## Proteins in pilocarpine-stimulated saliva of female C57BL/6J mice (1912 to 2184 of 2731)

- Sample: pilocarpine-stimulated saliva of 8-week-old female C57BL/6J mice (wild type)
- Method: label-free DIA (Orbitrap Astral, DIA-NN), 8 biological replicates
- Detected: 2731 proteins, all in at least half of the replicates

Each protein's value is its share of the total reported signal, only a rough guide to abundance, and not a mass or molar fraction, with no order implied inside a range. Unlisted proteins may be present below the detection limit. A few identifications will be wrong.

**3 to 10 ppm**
gene name,protein name
Abcd3,ATP-binding cassette sub-family D member 3
Ablim1,Actin-binding LIM protein 1
Abr,Active breakpoint cluster region-related protein
Acaa1a,"3-ketoacyl-CoA thiolase A, peroxisomal"
Acaca,Acetyl-CoA carboxylase 1
Acy1,Aminoacylase-1
Add1,Alpha-adducin
Agps,"Alkyldihydroxyacetonephosphate synthase, peroxisomal"
Akr1c6,Estradiol 17 beta-dehydrogenase 5
Aldh1l1,Cytosolic 10-formyltetrahydrofolate dehydrogenase
Aldh6a1,"Methylmalonate-semialdehyde/malonate-semialdehyde dehydrogenase [acylating], mitochondrial"
Alox5,Polyunsaturated fatty acid 5-lipoxygenase
Ankrd13a,Ankyrin repeat domain-containing protein 13A
Anp32e,Acidic leucine-rich nuclear phosphoprotein 32 family member E
Ap3m1,AP-3 complex subunit mu-1
Apobr,Apolipoprotein B receptor
Appl2,DCC-interacting protein 13-beta
Arih1,E3 ubiquitin-protein ligase ARIH1
Arpin,Arpin
Arrb2,Beta-arrestin-2
Atp5f1e,"ATP synthase F(1) complex subunit epsilon, mitochondrial"
Atp6v0a4,V-type proton ATPase 116 kDa subunit a 4
B4galnt3,"Beta-1,4-N-acetylgalactosaminyltransferase 3"
Bicdl2,BICD family-like cargo adapter 2
Bnipl,Bcl-2/adenovirus E1B 19 kDa-interacting protein 2-like protein
Bpgm,Bisphosphoglycerate mutase
Brk1,Protein BRICK1
C4bpa,C4b-binding protein
C8g,Complement component C8 gamma chain
C9,Complement component C9
Camk2d,Calcium/calmodulin-dependent protein kinase type II subunit delta
Caprin1,Caprin-1
Cc2d1b,Coiled-coil and C2 domain-containing protein 1B
Ccn2,CCN family member 2
Cd63,CD63 antigen
Cdc42bpg,Serine/threonine-protein kinase MRCK gamma
Cgn,Cingulin
Chl1,Neural cell adhesion molecule L1-like protein
Chordc1,Cysteine and histidine-rich domain-containing protein 1
Cisd2,CDGSH iron-sulfur domain-containing protein 2
Ckb,Creatine kinase B-type
Clca1,Calcium-activated chloride channel regulator 1
Cln5,Bis(monoacylglycero)phosphate synthase CLN5
Cops2,COP9 signalosome complex subunit 2
Creld2,Protein disulfide isomerase Creld2
Csde1,Cold shock domain-containing protein E1
Csnk2a1,Casein kinase II subunit alpha
Csrp1,Cysteine and glycine-rich protein 1
Cttnbp2nl,CTTNBP2 N-terminal-like protein
Cul5,Cullin-5
Cyp2a5,Cytochrome P450 2A5
Cyp3a13,Cytochrome P450 3A13
Dctn1,Dynactin subunit 1
Ddi2,Protein DDI1 homolog 2
Ddx17,Probable ATP-dependent RNA helicase DDX17
Dhrs4,Dehydrogenase/reductase SDR family member 4
Dhrs7,Dehydrogenase/reductase SDR family member 7
Dip2b,Disco-interacting protein 2 homolog B
Dkk3,Dickkopf-related protein 3
Dlg1,Disks large homolog 1
Dnaja4,DnaJ homolog subfamily A member 4
Dnajc8,DnaJ homolog subfamily C member 8
Dync1li2,Cytoplasmic dynein 1 light intermediate chain 2
Ear2,Eosinophil cationic protein 2
Efemp1,EGF-containing fibulin-like extracellular matrix protein 1
Eftud2,116 kDa U5 small nuclear ribonucleoprotein component
Eif4g2,Eukaryotic translation initiation factor 4 gamma 2
Elovl4,Very long chain fatty acid elongase 4
Emc2,ER membrane protein complex subunit 2
Emc3,ER membrane protein complex subunit 3
Emc8,ER membrane protein complex subunit 8
Eml3,Echinoderm microtubule-associated protein-like 3
Entpd5,Ectonucleoside triphosphate diphosphohydrolase 5
Eps15l1,Epidermal growth factor receptor substrate 15-like 1
Erh,Enhancer of rudimentary homolog
Esrp1,Epithelial splicing regulatory protein 1
Etfdh,"Electron transfer flavoprotein-ubiquinone oxidoreductase, mitochondrial"
Fabp4,"Fatty acid-binding protein, adipocyte"
Fam107b,Protein FAM107B
Fbxo6,F-box only protein 6
Fcho2,F-BAR domain only protein 2
Fen1,Flap endonuclease 1
Fgfbp1,Fibroblast growth factor-binding protein 1
Fhl1,Four and a half LIM domains protein 1
Flii,Protein flightless-1 homolog
Fnbp1,Formin-binding protein 1
Fntb,Protein farnesyltransferase subunit beta
Fpr2,Formyl peptide receptor 2
Galk1,Galactokinase
Galnt10,Polypeptide N-acetylgalactosaminyltransferase 10
Galnt4,Polypeptide N-acetylgalactosaminyltransferase 4
Galnt6,Polypeptide N-acetylgalactosaminyltransferase 6
Gba2,Non-lysosomal glucosylceramidase
Gbp2,Guanylate-binding protein 2
Gcn1,Stalled ribosome sensor GCN1
Ggt1,Glutathione hydrolase 1 proenzyme
Gipc1,PDZ domain-containing protein GIPC1
Gkn3,Gastrokine-3
Glb1,Beta-galactosidase
Glipr2,Golgi-associated plant pathogenesis-related protein 1
Gmds,"GDP-mannose 4,6 dehydratase"
Gna11,Guanine nucleotide-binding protein subunit alpha-11
Gne,Bifunctional UDP-N-acetylglucosamine 2-epimerase/N-acetylmannosamine kinase
Gnpda1,Glucosamine-6-phosphate deaminase 1
Gpd2,"Glycerol-3-phosphate dehydrogenase, mitochondrial"
Gusb,Beta-glucuronidase
Hck,Tyrosine-protein kinase HCK
Hectd1,E3 ubiquitin-protein ligase HECTD1
Hgfac,Hepatocyte growth factor activator serine protease
Hgs,Hepatocyte growth factor-regulated tyrosine kinase substrate
Hm13,Signal peptide peptidase
Hmbs,Porphobilinogen deaminase
Homer2,Homer protein homolog 2
Hook3,Protein Hook homolog 3
Hp1bp3,Heterochromatin protein 1-binding protein 3
Hsd17b11,Estradiol 17-beta-dehydrogenase 11
Ilf3,Interleukin enhancer-binding factor 3
Immt,MICOS complex subunit Mic60
Inpp5d,"Phosphatidylinositol 3,4,5-trisphosphate 5-phosphatase 1"
Ipo4,Importin-4
Irgq,Immunity-related GTPase family Q protein
Itfg1,T-cell immunomodulatory protein
Itgal,Integrin alpha-L
Jpt2,Jupiter microtubule associated homolog 2
Keap1,Kelch-like ECH-associated protein 1
Kif1c,Kinesin-like protein KIF1C
Krt33a,"Keratin, type I cuticular Ha3-I"
Krt39,"Keratin, type I cytoskeletal 39"
Lactb2,Endoribonuclease LACTB2
Lad1,Ladinin-1
Lamc2,Laminin subunit gamma-2
Lancl2,LanC-like protein 2
Lims1,LIM and senescent cell antigen-like-containing domain protein 1
Lin7c,Protein lin-7 homolog C
Lrrc26,Leucine-rich repeat-containing protein 26
Lrrc47,Leucine-rich repeat-containing protein 47
Lsm4,U6 snRNA-associated Sm-like protein LSm4
Lss,Lanosterol synthase
Ly6g6e,Lymphocyte antigen 6G6e
Lyn,Tyrosine-protein kinase Lyn
Macf1,"Microtubule-actin cross-linking factor 1, isoforms 1/2/3/4"
Man2b2,Epididymis-specific alpha-mannosidase
Mapkapk3,MAP kinase-activated protein kinase 3
Mapre2,Microtubule-associated protein RP/EB family member 2
Mark2,Serine/threonine-protein kinase MARK2
Mat2b,Methionine adenosyltransferase 2 subunit beta
Mbl2,Mannose-binding protein C
Mia3,Transport and Golgi organization protein 1 homolog
Minpp1,Multiple inositol polyphosphate phosphatase 1
Mix23,Protein MIX23
Mon2,Protein MON2 homolog
Mtch2,Mitochondrial carrier homolog 2
Muc4,Mucin-4
Mvk,Mevalonate kinase
Myo1d,Unconventional myosin-Id
Myo5b,Unconventional myosin-Vb
Myof,Myoferlin
Ndel1,Nuclear distribution protein nudE-like 1
Ndrg1,Protein NDRG1
Ndufs1,"NADH-ubiquinone oxidoreductase 75 kDa subunit, mitochondrial"
Ndufs3,"NADH dehydrogenase [ubiquinone] iron-sulfur protein 3, mitochondrial"
Nhlrc3,NHL repeat-containing protein 3
Nmt1,Glycylpeptide N-tetradecanoyltransferase 1
Nop56,Nucleolar protein 56
Nop58,Nucleolar protein 58
Npepl1,Probable aminopeptidase NPEPL1
Npl,N-acetylneuraminate lyase
Nras,GTPase NRas
Nucks1,Nuclear ubiquitous casein and cyclin-dependent kinase substrate 1
Nudcd1,NudC domain-containing protein 1
Nudt3,Diphosphoinositol polyphosphate phosphohydrolase 1
Nxn,Nucleoredoxin
Oat,"Ornithine aminotransferase, mitochondrial"
Oplah,5-oxoprolinase
Osbp,Oxysterol-binding protein 1
Paip1,Polyadenylate-binding protein-interacting protein 1
Palld,Palladin
Papss1,Bifunctional 3'-phosphoadenosine 5'-phosphosulfate synthase 1
Parvg,Gamma-parvin
Pdlim4,PDZ and LIM domain protein 4
Pfdn2,Prefoldin subunit 2
Pfkp,"ATP-dependent 6-phosphofructokinase, platelet type"
Pgm3,Phosphoacetylglucosamine mutase
Phactr4,Phosphatase and actin regulator 4
Phpt1,14 kDa phosphohistidine phosphatase
Pld2,Phospholipase D2
Plin3,Perilipin-3
Pls1,Plastin-1
Plxnb2,Plexin-B2
Pon2,Serum paraoxonase/arylesterase 2
Ppm1b,Protein phosphatase 1B
Ppp1r13l,RelA-associated inhibitor
Prss22,Brain-specific serine protease 4
Psmd9,26S proteasome non-ATPase regulatory subunit 9
Ptgs1,Prostaglandin G/H synthase 1
Ptprd,Receptor-type tyrosine-protein phosphatase delta
Puf60,Poly(U)-binding-splicing factor PUF60
QNG1,Queuosine 5'-phosphate N-glycosylase/hydrolase
Qpct,Glutaminyl-peptide cyclotransferase
Rab17,Ras-related protein Rab-17
Rab1b,Ras-related protein Rab-1B
Rab32,Ras-related protein Rab-32
Rab3gap2,Rab3 GTPase-activating protein non-catalytic subunit
Rad23a,UV excision repair protein RAD23 homolog A
Rap1gds1,Rap1 GTPase-GDP dissociation stimulator 1
Rcsd1,CapZ-interacting protein
Reep5,Receptor expression-enhancing protein 5
Rgn,Regucalcin
Rraga,Ras-related GTP-binding protein A
Rrbp1,Ribosome-binding protein 1
Sacm1l,Phosphatidylinositol-3-phosphatase SAC1
Sae1,SUMO-activating enzyme subunit 1
Samm50,Sorting and assembly machinery component 50 homolog
Sclt1,Sodium channel and clathrin linker 1
Sdf4,45 kDa calcium-binding protein
Sec14l2,SEC14-like protein 2
Sec23a,Protein transport protein Sec23A
Sec23b,Protein transport protein Sec23B
Serpinb7,Serpin B7
Shtn1,Shootin-1
Slc25a1,"Tricarboxylate transport protein, mitochondrial"
Slc27a4,Long-chain fatty acid transport protein 4
Slc2a3,"Solute carrier family 2, facilitated glucose transporter member 3"
Slc44a2,Choline transporter-like protein 2
Slfn1,Schlafen family member 1
Smap2,Stromal membrane-associated protein 2
Snrnp70,U1 small nuclear ribonucleoprotein 70 kDa
Snrpf,Small nuclear ribonucleoprotein F
Snu13,NHP2-like protein 1
Spcs1,Signal peptidase complex subunit 1
Spryd7,SPRY domain-containing protein 7
Sqor,"Sulfide:quinone oxidoreductase, mitochondrial"
Ssb,Lupus La protein homolog
St14,Suppressor of tumorigenicity 14 protein homolog
St3gal1,"CMP-N-acetylneuraminate-beta-galactosamide-alpha-2,3-sialyltransferase 1"
St3gal6,"Type 2 lactosamine alpha-2,3-sialyltransferase"
Stat3,Signal transducer and activator of transcription 3
Stat5a/Stat5b,Signal transducer and activator of transcription 5A
Stat6,Signal transducer and transcription activator 6
Stk4,Serine/threonine-protein kinase 4
Stoml3,Stomatin-like protein 3
Strn,Striatin
Stx3,Syntaxin-3
Stxbp3,Syntaxin-binding protein 3
Susd2,Sushi domain-containing protein 2
Tbc1d17,TBC1 domain family member 17
Tcea1,Transcription elongation factor A protein 1
Tfrc,Transferrin receptor protein 1
Thumpd1,THUMP domain-containing protein 1
Timm13,Mitochondrial import inner membrane translocase subunit Tim13
Timm8a1,Mitochondrial import inner membrane translocase subunit Tim8 A
Tmco1,Calcium load-activated calcium channel
Tmed2,Transmembrane emp24 domain-containing protein 2
Tmem79,Transmembrane protein 79
Tnpo2,Transportin-2
Tpm2,Tropomyosin beta chain
Trim25,E3 ubiquitin/ISG15 ligase TRIM25
Trim28,Transcription intermediary factor 1-beta
Tubb3,Tubulin beta-3 chain
Txndc5,Thioredoxin domain-containing protein 5
U2af2,Splicing factor U2AF 65 kDa subunit
Uba3,NEDD8-activating enzyme E1 catalytic subunit
Ube2h,Ubiquitin-conjugating enzyme E2 H
Ubqln2,Ubiquilin-2
Unc13b,Protein unc-13 homolog B
Usp25,Ubiquitin carboxyl-terminal hydrolase 25
Vav1,Proto-oncogene vav
Vps36,Vacuolar protein-sorting-associated protein 36
Vrk1,Serine/threonine-protein kinase VRK1
Vta1,Vacuolar protein sorting-associated protein VTA1 homolog
Xpo7,Exportin-7
Zbtb8os,Protein archease
Znf207,BUB3-interacting and GLEBS motif-containing protein ZNF207